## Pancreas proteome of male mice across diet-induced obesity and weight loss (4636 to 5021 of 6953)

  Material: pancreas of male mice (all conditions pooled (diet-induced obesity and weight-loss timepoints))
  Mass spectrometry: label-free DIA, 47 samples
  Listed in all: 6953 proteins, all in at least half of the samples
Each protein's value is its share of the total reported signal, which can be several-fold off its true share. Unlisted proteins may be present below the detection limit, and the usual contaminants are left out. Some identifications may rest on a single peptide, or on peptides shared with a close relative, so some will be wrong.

gene,name,share (ppm),detected_in
Zyg11b,Protein zyg-11 homolog B,6.5,47/47
Pcm1,Pericentriolar material 1 protein,6.4,47/47
Ntaq1,Protein N-terminal glutamine amidohydrolase,6.4,47/47
Dennd6a,Protein DENND6A,6.4,47/47
Ggps1,Geranylgeranyl pyrophosphate synthase,6.4,47/47
Pdcd2,Programmed cell death protein 2,6.4,47/47
Las1l,Ribosomal biogenesis protein LAS1L,6.4,47/47
Nrbp1,Nuclear receptor-binding protein,6.4,47/47
Gal,Galanin peptides,6.4,32/47
Siae,Sialate O-acetylesterase,6.4,47/47
Lyst,Lysosomal-trafficking regulator,6.4,47/47
Unc45a,Protein unc-45 homolog A,6.4,47/47
Fut1,"Galactoside alpha-(1,2)-fucosyltransferase 1",6.4,47/47
Lrp1,Prolow-density lipoprotein receptor-related protein 1,6.4,47/47
Zdhhc17,Palmitoyltransferase ZDHHC17,6.4,47/47
Slc17a9,Voltage-gated purine nucleotide uniporter SLC17A9,6.4,47/47
Slc25a42,Mitochondrial coenzyme A transporter SLC25A42,6.4,47/47
Nup43,Nucleoporin Nup43,6.4,47/47
Parg,Poly(ADP-ribose) glycohydrolase,6.3,47/47
Vipr2,Vasoactive intestinal polypeptide receptor 2,6.3,47/47
Gbp5,Guanylate-binding protein 5,6.3,46/47
Ormdl1,ORM1-like protein 1,6.3,47/47
Iba57,"Iron-sulfur cluster assembly factor IBA57, mitochondrial",6.3,47/47
Syne4,Nesprin-4,6.3,46/47
Fmnl3,Formin-like protein 3,6.3,47/47
Haao,"3-hydroxyanthranilate 3,4-dioxygenase",6.3,44/47
Pts,6-pyruvoyl tetrahydrobiopterin synthase,6.3,47/47
Dysf,Dysferlin,6.3,47/47
Ufsp1,Ufm1-specific protease 1,6.3,47/47
Pcsk2,Neuroendocrine convertase 2,6.3,47/47
Gtf3c5,General transcription factor 3C polypeptide 5,6.3,47/47
Phactr4,Phosphatase and actin regulator 4,6.3,47/47
Zfyve21,Zinc finger FYVE domain-containing protein 21,6.3,47/47
Cyld,Ubiquitin carboxyl-terminal hydrolase CYLD,6.3,40/47
Sf3b5,Splicing factor 3B subunit 5,6.3,47/47
Scrn1,Secernin-1,6.3,47/47
Dnajc6,Auxilin,6.3,47/47
Atrx,Transcriptional regulator ATRX,6.3,47/47
Amfr,E3 ubiquitin-protein ligase AMFR,6.3,47/47
Fig4,Polyphosphoinositide phosphatase,6.3,47/47
Smarca4,SWI/SNF-related matrix-associated actin-dependent regulator of chromatin subfamily A member 4,6.3,47/47
Mvk,Mevalonate kinase,6.3,47/47
Psmb10,Proteasome subunit beta type-10,6.3,47/47
Znf830,Zinc finger protein 830,6.3,46/47
Akap8l,A-kinase anchor protein 8-like,6.3,47/47
Stk16,Serine/threonine-protein kinase 16,6.3,47/47
Bcdin3d,RNA 5'-monophosphate methyltransferase,6.3,47/47
Eno2,Gamma-enolase,6.3,47/47
Mad1l1,Mitotic spindle assembly checkpoint protein MAD1,6.3,47/47
Spint2,Kunitz-type protease inhibitor 2,6.3,47/47
Wdfy1,WD repeat and FYVE domain-containing protein 1,6.2,47/47
Cyp2d11,Cytochrome P450 2D11,6.2,47/47
Pde6d,"Retinal rod rhodopsin-sensitive cGMP 3',5'-cyclic phosphodiesterase subunit delta",6.2,47/47
Tsc2,Tuberin,6.2,47/47
Pofut2,GDP-fucose protein O-fucosyltransferase 2,6.2,47/47
Triap1,TP53-regulated inhibitor of apoptosis 1,6.2,47/47
Cep43,Centrosomal protein 43,6.2,47/47
Polr2l,"DNA-directed RNA polymerases I, II, and III subunit RPABC5",6.2,47/47
Lyrm9,LYR motif-containing protein 9,6.2,47/47
Wapl,Wings apart-like protein homolog,6.2,47/47
Dpy19l1,Protein C-mannosyl-transferase DPY19L1,6.2,47/47
Ldb3,LIM domain-binding protein 3,6.2,47/47
Nudt7,Peroxisomal coenzyme A diphosphatase NUDT7,6.2,47/47
Cebpz,CCAAT/enhancer-binding protein zeta,6.2,47/47
Fcgrt,IgG receptor FcRn large subunit p51,6.2,47/47
Ptpn9,Tyrosine-protein phosphatase non-receptor type 9,6.2,47/47
Acbd5,Acyl-CoA-binding domain-containing protein 5,6.2,47/47
Rcl1,RNA 3'-terminal phosphate cyclase-like protein,6.2,47/47
Polr2g,DNA-directed RNA polymerase II subunit RPB7,6.2,47/47
Abhd5,1-acylglycerol-3-phosphate O-acyltransferase ABHD5,6.2,47/47
Vps11,Vacuolar protein sorting-associated protein 11 homolog,6.2,47/47
Aatf,Protein AATF,6.2,47/47
Cpn1,Carboxypeptidase N catalytic chain,6.2,47/47
Hexim1,Protein HEXIM1,6.2,47/47
Tuba8,Tubulin alpha-8 chain,6.2,47/47
Mgmt,Methylated-DNA--protein-cysteine methyltransferase,6.2,47/47
Cdk18,Cyclin-dependent kinase 18,6.2,47/47
Znf800,Zinc finger protein 800,6.2,47/47
Spg7,Mitochondrial inner membrane m-AAA protease component paraplegin,6.2,47/47
Scarb1,Scavenger receptor class B member 1,6.2,47/47
Dhcr24,Delta(24)-sterol reductase,6.2,47/47
Atl1,Atlastin-1,6.2,47/47
Ric1,Guanine nucleotide exchange factor subunit RIC1,6.2,47/47
Zfyve1,Zinc finger FYVE domain-containing protein 1,6.2,47/47
Nlrx1,NLR family member X1,6.1,47/47
Wdr75,WD repeat-containing protein 75,6.1,47/47
Ctr9,RNA polymerase-associated protein CTR9 homolog,6.1,47/47
St7,Suppressor of tumorigenicity 7 protein,6.1,47/47
Mrpl27,Large ribosomal subunit protein bL27m,6.1,47/47
Pdcl,Phosducin-like protein,6.1,47/47
Dnajc9,DnaJ homolog subfamily C member 9,6.1,47/47
Znf148,Zinc finger protein 148,6.1,47/47
Thoc5,THO complex subunit 5 homolog,6.1,47/47
Rbm15,RNA-binding protein 15,6.1,47/47
C1qc,Complement C1q subcomponent subunit C,6.1,47/47
D8Ertd738e,Leydig cell tumor 10 kDa protein homolog,6.1,47/47
Lonp2,"Lon protease homolog 2, peroxisomal",6.1,47/47
Pdlim4,PDZ and LIM domain protein 4,6.1,46/47
Rpp38,Ribonuclease P protein subunit p38,6.1,47/47
Ptgs1,Prostaglandin G/H synthase 1,6.1,47/47
Tmem126b,"Complex I assembly factor TMEM126B, mitochondrial",6.1,47/47
Zbtb7a,Zinc finger and BTB domain-containing protein 7A,6.1,47/47
Slc25a17,Peroxisomal membrane protein PMP34,6.1,47/47
Akap7,A-kinase anchor protein 7 isoform alpha,6.1,47/47
Ago3,Protein argonaute-3,6.1,47/47
C2cd5,C2 domain-containing protein 5,6.1,47/47
Serpind1,Heparin cofactor 2,6.1,47/47
Dhrs11,Dehydrogenase/reductase SDR family member 11,6.1,47/47
Fmr1,Fragile X messenger ribonucleoprotein 1,6.1,47/47
Utp25,U3 small nucleolar RNA-associated protein 25 homolog,6,47/47
Tmem234,Transmembrane protein 234,6,47/47
Serpina6,Corticosteroid-binding globulin,6,47/47
Slc27a5,Long-chain fatty acid transport protein 5,6,24/47
Znf22,Zinc finger protein 22,6,47/47
Mob3b,MOB kinase activator 3B,6,47/47
P18528,Ig heavy chain V region 6.96,6,43/47
Clca4a,Calcium-activated chloride channel regulator 4A,6,46/47
Wdr70,WD repeat-containing protein 70,6,47/47
Nudcd3,NudC domain-containing protein 3,6,47/47
Otud7b,OTU domain-containing protein 7B,6,47/47
Vps37b,Vacuolar protein sorting-associated protein 37B,6,47/47
Inpp5j,"Phosphatidylinositol 4,5-bisphosphate 5-phosphatase A",6,47/47
Chchd1,Small ribosomal subunit protein mS37,6,47/47
Gnl2,Nucleolar GTP-binding protein 2,6,47/47
Slc12a8,Solute carrier family 12 member 8,6,47/47
Rps19bp1,Active regulator of SIRT1,6,47/47
Wwp1,NEDD4-like E3 ubiquitin-protein ligase WWP1,6,47/47
Esrp2,Epithelial splicing regulatory protein 2,6,47/47
Agap3,"Arf-GAP with GTPase, ANK repeat and PH domain-containing protein 3",6,47/47
Znf385b,Zinc finger protein 385B,6,39/47
Ccdc9,Coiled-coil domain-containing protein 9,6,47/47
Myl1,"Myosin light chain 1/3, skeletal muscle isoform",6,47/47
Pglyrp2,N-acetylmuramoyl-L-alanine amidase,6,42/47
Ncbp3,Nuclear cap-binding protein subunit 3,6,47/47
C9,Complement component C9,6,47/47
Myo1a,Unconventional myosin-Ia,6,37/47
Keap1,Kelch-like ECH-associated protein 1,6,47/47
C2cd2,C2 domain-containing protein 2,6,47/47
Slc50a1,Sugar transporter SWEET1,6,45/47
Mical3,[F-actin]-monooxygenase MICAL3,6,47/47
Fancd2,Fanconi anemia group D2 protein homolog,6,44/47
Fbxo45,F-box/SPRY domain-containing protein 1,6,46/47
Fxyd6,FXYD domain-containing ion transport regulator 6,6,36/47
Lpgat1,Acyl-CoA:lysophosphatidylglycerol acyltransferase 1,6,47/47
Mrps21,Small ribosomal subunit protein bS21m,5.9,47/47
Medag,Mesenteric estrogen-dependent adipogenesis protein,5.9,45/47
Prkci,Protein kinase C iota type,5.9,47/47
Sdhaf1,"Succinate dehydrogenase assembly factor 1, mitochondrial",5.9,47/47
Cdh5,Cadherin-5,5.9,47/47
Txndc9,Thioredoxin domain-containing protein 9,5.9,47/47
Ntan1,Protein N-terminal asparagine amidohydrolase,5.9,47/47
Bcl2l1,Bcl-2-like protein 1,5.9,47/47
Krr1,KRR1 small subunit processome component homolog,5.9,47/47
Tp53inp2,Tumor protein p53-inducible nuclear protein 2,5.9,33/47
Tsr3,18S rRNA aminocarboxypropyltransferase,5.9,47/47
Cpsf4,Cleavage and polyadenylation specificity factor subunit 4,5.9,47/47
P33monox,Putative monooxygenase p33MONOX,5.9,47/47
Mrpl20,Large ribosomal subunit protein bL20m,5.9,47/47
Pnpla8,Calcium-independent phospholipase A2-gamma,5.9,47/47
Strn4,Striatin-4,5.9,47/47
Mrps7,Small ribosomal subunit protein uS7m,5.9,47/47
Ubxn7,UBX domain-containing protein 7,5.9,47/47
Tex261,Protein TEX261,5.9,29/47
Sdcbp,Syntenin-1,5.9,47/47
Rspry1,RING finger and SPRY domain-containing protein 1,5.9,47/47
Htt,Huntingtin,5.9,47/47
Ppp1r37,Protein phosphatase 1 regulatory subunit 37,5.9,47/47
Mfsd14a,Hippocampus abundant transcript 1 protein,5.9,47/47
Cdkn1b,Cyclin-dependent kinase inhibitor 1B,5.9,47/47
Oga,Protein O-GlcNAcase,5.8,47/47
Nbr1,Next to BRCA1 gene 1 protein,5.8,47/47
Psmd10,26S proteasome non-ATPase regulatory subunit 10,5.8,47/47
Dock9,Dedicator of cytokinesis protein 9,5.8,47/47
Thnsl1,Threonine synthase-like 1,5.8,47/47
Dph2,2-(3-amino-3-carboxypropyl)histidine synthase subunit 2,5.8,47/47
Tp53bp2,Apoptosis-stimulating of p53 protein 2,5.8,47/47
Dhx33,ATP-dependent RNA helicase DHX33,5.8,47/47
Xpc,DNA repair protein complementing XP-C cells homolog,5.8,47/47
Med14,Mediator of RNA polymerase II transcription subunit 14,5.8,47/47
Mrps31,Small ribosomal subunit protein mS31,5.8,47/47
Bag2,BAG family molecular chaperone regulator 2,5.8,47/47
Wdr59,GATOR2 complex protein WDR59,5.8,47/47
Wipi1,WD repeat domain phosphoinositide-interacting protein 1,5.8,47/47
Twsg1,Twisted gastrulation protein homolog 1,5.8,40/47
Ppp1r12c,Protein phosphatase 1 regulatory subunit 12C,5.8,47/47
Icam1,Intercellular adhesion molecule 1,5.8,44/47
Gap43,Neuromodulin,5.8,47/47
Rcn3,Reticulocalbin-3,5.8,47/47
Etnk1,Ethanolamine kinase 1,5.7,47/47
Pigl,N-acetylglucosaminyl-phosphatidylinositol de-N-acetylase,5.7,47/47
Man2b2,Epididymis-specific alpha-mannosidase,5.7,47/47
Stap2,Signal-transducing adaptor protein 2,5.7,47/47
Amacr,Alpha-methylacyl-CoA racemase,5.7,47/47
Ptprn2,Receptor-type tyrosine-protein phosphatase N2,5.7,47/47
Atp13a2,Polyamine-transporting ATPase 13A2,5.7,47/47
P01630,Ig kappa chain V-II region 7S34.1,5.7,34/47
Ly75,Lymphocyte antigen 75,5.7,34/47
Mrpl15,Large ribosomal subunit protein uL15m,5.7,47/47
Setd7,Histone-lysine N-methyltransferase SETD7,5.7,47/47
Chmp4c,Charged multivesicular body protein 4c,5.7,47/47
Meis2/Meis3/Meis1,Homeobox protein Meis2,5.7,46/47
Chchd7,Coiled-coil-helix-coiled-coil-helix domain-containing protein 7,5.7,47/47
Tspan7,Tetraspanin-7,5.7,47/47
Mfsd3,Major facilitator superfamily domain-containing protein 3,5.7,47/47
Dxo,Decapping and exoribonuclease protein,5.7,47/47
Pex14,Peroxisomal membrane protein PEX14,5.7,47/47
Kiaa2013,Uncharacterized protein KIAA2013,5.7,47/47
Uevld,Ubiquitin-conjugating enzyme E2 variant 3,5.7,47/47
Limk2,LIM domain kinase 2,5.7,47/47
Otulin,Ubiquitin thioesterase otulin,5.7,47/47
Atpaf2,ATP synthase mitochondrial F1 complex assembly factor 2,5.7,47/47
Nt5dc3,5'-nucleotidase domain-containing protein 3,5.7,47/47
Mipep,Mitochondrial intermediate peptidase,5.7,47/47
Emilin1,EMILIN-1,5.6,47/47
Nhlrc3,NHL repeat-containing protein 3,5.6,47/47
Nek9,Serine/threonine-protein kinase Nek9,5.6,47/47
Elp4,Elongator complex protein 4,5.6,47/47
Igkv12-41,Immunoglobulin kappa chain variable 12-41,5.6,44/47
Trim41,E3 ubiquitin-protein ligase TRIM41,5.6,47/47
Fermt1,Fermitin family homolog 1,5.6,47/47
Naa38,"N-alpha-acetyltransferase 38, NatC auxiliary subunit",5.6,47/47
Commd8,COMM domain-containing protein 8,5.6,47/47
Pard3,Partitioning defective 3 homolog,5.6,47/47
Slc38a9,Neutral amino acid transporter 9,5.6,44/47
Rps6kb2,Ribosomal protein S6 kinase beta-2,5.6,47/47
Pdzd11,PDZ domain-containing protein 11,5.6,47/47
Dock6,Dedicator of cytokinesis protein 6,5.6,45/47
Pex19,Peroxisomal biogenesis factor 19,5.6,47/47
Tm7sf2,Delta(14)-sterol reductase TM7SF2,5.6,47/47
Mcf2l,Guanine nucleotide exchange factor DBS,5.6,47/47
Uck2,Uridine-cytidine kinase 2,5.6,47/47
Mapkapk2,MAP kinase-activated protein kinase 2,5.6,47/47
Lig1,DNA ligase 1,5.6,41/47
Tfb1m,"Dimethyladenosine transferase 1, mitochondrial",5.6,47/47
Dock11,Dedicator of cytokinesis protein 11,5.6,47/47
Sema3b,Semaphorin-3B,5.6,29/47
Ctso,Cathepsin O,5.6,47/47
Prrc2b,Protein PRRC2B,5.6,47/47
Mfsd5,Molybdate-anion transporter,5.6,46/47
Tyw1,S-adenosyl-L-methionine-dependent tRNA 4-demethylwyosine synthase TYW1,5.6,47/47
Borcs6,BLOC-1-related complex subunit 6,5.6,47/47
Grk2,Beta-adrenergic receptor kinase 1,5.6,47/47
Purg,Purine-rich element-binding protein gamma,5.6,41/47
Lmtk2,Serine/threonine-protein kinase LMTK2,5.6,47/47
Trmt10c,tRNA methyltransferase 10 homolog C,5.6,47/47
Cplx2,Complexin-2,5.6,47/47
Abcb8,Mitochondrial potassium channel ATP-binding subunit,5.6,47/47
Abcc1,Multidrug resistance-associated protein 1,5.5,47/47
Fbxl20,F-box/LRR-repeat protein 20,5.5,47/47
Ppp1r9b,Neurabin-2,5.5,47/47
Pank3,Pantothenate kinase 3,5.5,47/47
Lrch4,Leucine-rich repeat and calponin homology domain-containing protein 4,5.5,47/47
Aff4,AF4/FMR2 family member 4,5.5,47/47
Mrps25,Small ribosomal subunit protein mS25,5.5,47/47
Ralgapa1,Ral GTPase-activating protein subunit alpha-1,5.5,47/47
Arid1b,AT-rich interactive domain-containing protein 1B,5.5,47/47
Plcg1,"1-phosphatidylinositol 4,5-bisphosphate phosphodiesterase gamma-1",5.5,47/47
Rnf141,RING finger protein 141,5.5,47/47
Wdr24,GATOR2 complex protein WDR24,5.5,47/47
Sergef,Secretion-regulating guanine nucleotide exchange factor,5.5,47/47
Cd5l,CD5 antigen-like,5.5,47/47
S100a16,Protein S100-A16,5.5,47/47
Slc9a1,Sodium/hydrogen exchanger 1,5.5,47/47
Stk3,Serine/threonine-protein kinase 3,5.5,47/47
Slc7a6,Y+L amino acid transporter 2,5.5,47/47
Cbfb,Core-binding factor subunit beta,5.5,47/47
Tomm40l,Mitochondrial import receptor subunit TOM40B,5.5,47/47
Dph5,Diphthine methyl ester synthase,5.5,47/47
Ipo8,Importin-8,5.5,47/47
Tspan8,Tetraspanin-8,5.5,47/47
Q3TQI7,Splicing factor C9orf78 homolog,5.5,46/47
Uqcc5,Ubiquinol-cytochrome c reductase complex assembly factor 5,5.5,47/47
Kri1,Protein KRI1 homolog,5.5,47/47
Nrm,Nurim,5.5,46/47
Zranb2,Zinc finger Ran-binding domain-containing protein 2,5.5,47/47
Cryab,Alpha-crystallin B chain,5.5,47/47
Nol9,Polynucleotide 5'-hydroxyl-kinase NOL9,5.5,47/47
Fam3a,Protein FAM3A,5.5,47/47
Iscu,Iron-sulfur cluster assembly enzyme ISCU,5.5,47/47
Gnl3l,Guanine nucleotide-binding protein-like 3-like protein,5.5,47/47
Galnt4,Polypeptide N-acetylgalactosaminyltransferase 4,5.4,47/47
Ikbkb,Inhibitor of nuclear factor kappa-B kinase subunit beta,5.4,47/47
Slx9,Ribosome biogenesis protein SLX9 homolog,5.4,47/47
Fggy,FGGY carbohydrate kinase domain-containing protein,5.4,47/47
Pip4k2a,Phosphatidylinositol 5-phosphate 4-kinase type-2 alpha,5.4,47/47
Slc9a8,Sodium/hydrogen exchanger 8,5.4,47/47
Pomt1,Protein O-mannosyl-transferase 1,5.4,47/47
Cyp51a1,Lanosterol 14-alpha demethylase,5.4,47/47
Gtpbp3,"5-taurinomethyluridine-[tRNA] synthase subunit GTPB3, mitochondrial",5.4,47/47
Ints8,Integrator complex subunit 8,5.4,46/47
Gbp3,Guanylate-binding protein 3,5.4,47/47
Rbm28,RNA-binding protein 28,5.4,47/47
Gprin3,G protein-regulated inducer of neurite outgrowth 3,5.4,47/47
Nadsyn1,Glutamine-dependent NAD(+) synthetase,5.4,47/47
Sidt2,SID1 transmembrane family member 2,5.4,47/47
Ssh3,Protein phosphatase Slingshot homolog 3,5.4,47/47
Hycc2,Hyccin 2,5.4,47/47
Mcur1,Mitochondrial calcium uniporter regulator 1,5.4,47/47
Gatad2b,Transcriptional repressor p66-beta,5.4,47/47
Q8C5K5,Uncharacterized protein CXorf38 homolog,5.4,43/47
Elp5,Elongator complex protein 5,5.3,47/47
Tspan15,Tetraspanin-15,5.3,47/47
Pgam5,"Serine/threonine-protein phosphatase PGAM5, mitochondrial",5.3,47/47
Smchd1,Structural maintenance of chromosomes flexible hinge domain-containing protein 1,5.3,47/47
Kif1a,Kinesin-like protein KIF1A,5.3,35/47
Ddx50,ATP-dependent RNA helicase DDX50,5.3,47/47
Mrpl10,Large ribosomal subunit protein uL10m,5.3,47/47
Nedd4l,E3 ubiquitin-protein ligase NEDD4-like,5.3,47/47
Pla2g6,85/88 kDa calcium-independent phospholipase A2,5.3,42/47
Gde1,Glycerophosphodiester phosphodiesterase 1,5.3,47/47
Papola,Poly(A) polymerase alpha,5.3,47/47
Itih3,Inter-alpha-trypsin inhibitor heavy chain H3,5.3,47/47
Pcbp3,Poly(rC)-binding protein 3,5.3,47/47
Tbc1d31,TBC1 domain family member 31,5.3,45/47
Itsn2,Intersectin-2,5.3,47/47
Rnf138,E3 ubiquitin-protein ligase RNF138,5.3,45/47
Gatad2a,Transcriptional repressor p66 alpha,5.3,47/47
Nelfa,Negative elongation factor A,5.3,47/47
Noc4l,Nucleolar complex protein 4 homolog,5.3,47/47
Dmxl2,DmX-like protein 2,5.3,47/47
Foxa2,Hepatocyte nuclear factor 3-beta,5.3,47/47
Clstn1,Calsyntenin-1,5.3,47/47
Kcmf1,E3 ubiquitin-protein ligase KCMF1,5.3,47/47
Tns2,Tensin-2,5.3,47/47
Txnip,Thioredoxin-interacting protein,5.3,47/47
Mast3,Microtubule-associated serine/threonine-protein kinase 3,5.2,47/47
Tmprss13,Transmembrane protease serine 13,5.2,44/47
Minpp1,Multiple inositol polyphosphate phosphatase 1,5.2,47/47
Dapk2,Death-associated protein kinase 2,5.2,47/47
Mctp2,Multiple C2 and transmembrane domain-containing protein 2,5.2,47/47
Xrcc1,DNA repair protein XRCC1,5.2,47/47
Unc119b,Protein unc-119 homolog B,5.2,47/47
Pde2a,"cGMP-dependent 3',5'-cyclic phosphodiesterase",5.2,47/47
Stard13,StAR-related lipid transfer protein 13,5.2,47/47
Phldb1,Pleckstrin homology-like domain family B member 1,5.2,47/47
Palm,Paralemmin-1,5.2,47/47
Qki,KH domain-containing RNA-binding protein QKI,5.2,47/47
Fhl3,Four and a half LIM domains protein 3,5.2,47/47
Ctdsp1,Carboxy-terminal domain RNA polymerase II polypeptide A small phosphatase 1,5.2,46/47
Septin10,Septin-10,5.2,47/47
Polr2j,DNA-directed RNA polymerase II subunit RPB11,5.2,47/47
Uri1,Unconventional prefoldin RPB5 interactor,5.2,47/47
Hacl1,2-hydroxyacyl-CoA lyase 1,5.2,46/47
Sec16b,Protein transport protein Sec16B,5.2,47/47
Trappc6b,Trafficking protein particle complex subunit 6B,5.2,47/47
Polb,DNA polymerase beta,5.2,47/47
Gpld1,Phosphatidylinositol-glycan-specific phospholipase D,5.1,47/47
Ints11,Integrator complex subunit 11,5.1,47/47
Gorab,RAB6-interacting golgin,5.1,47/47
C8g,Complement component C8 gamma chain,5.1,46/47
Ces1,Liver carboxylesterase 1,5.1,45/47
Atp2c1,Calcium-transporting ATPase type 2C member 1,5.1,47/47
Slc35e1,Solute carrier family 35 member E1,5.1,47/47
Slc67a1,Solute carrier family 22 member 18,5.1,47/47
Dab2,Disabled homolog 2,5.1,47/47
Chka,Choline kinase alpha,5.1,44/47
Braf,Serine/threonine-protein kinase B-raf,5.1,47/47
Zfyve19,Abscission/NoCut checkpoint regulator,5.1,47/47
Armh3,Armadillo-like helical domain-containing protein 3,5.1,47/47
Tacc2,Transforming acidic coiled-coil-containing protein 2,5.1,47/47
Arl5b,ADP-ribosylation factor-like protein 5B,5.1,47/47
Plekhg3,Pleckstrin homology domain-containing family G member 3,5.1,47/47
Kank2,KN motif and ankyrin repeat domain-containing protein 2,5.1,47/47
Arid1a,AT-rich interactive domain-containing protein 1A,5.1,47/47
Gtf3c4,General transcription factor 3C polypeptide 4,5.1,47/47
Lyve1,Lymphatic vessel endothelial hyaluronic acid receptor 1,5.1,47/47
Cdk7,Cyclin-dependent kinase 7,5.1,47/47
Glmn,Glomulin,5.1,47/47
Hykk,Hydroxylysine kinase,5.1,47/47
Tmem63b,Mechanosensitive cation channel TMEM63B,5.1,47/47
Cyp2j6,Cytochrome P450 2J6,5.1,47/47
Cyp2e1,Cytochrome P450 2E1,5.1,42/47
Exosc1,Exosome complex component CSL4,5.1,47/47
Ccdc86,Coiled-coil domain-containing protein 86,5.1,47/47
Gmfg,Glia maturation factor gamma,5.1,47/47
Irgq,Immunity-related GTPase family Q protein,5.1,47/47
Mical2,[F-actin]-monooxygenase MICAL2,5,47/47
Nsd3,Histone-lysine N-methyltransferase NSD3,5,47/47
Ncdn,Neurochondrin,5,47/47
Txlng,Gamma-taxilin,5,42/47
Tspan14,Tetraspanin-14,5,47/47
Arl5a,ADP-ribosylation factor-like protein 5A,5,45/47
Serhl,Serine hydrolase-like protein,5,47/47
Zbtb7b,Zinc finger and BTB domain-containing protein 7B,5,40/47
Homer1,Homer protein homolog 1,5,47/47
Syngr1,Synaptogyrin-1,5,47/47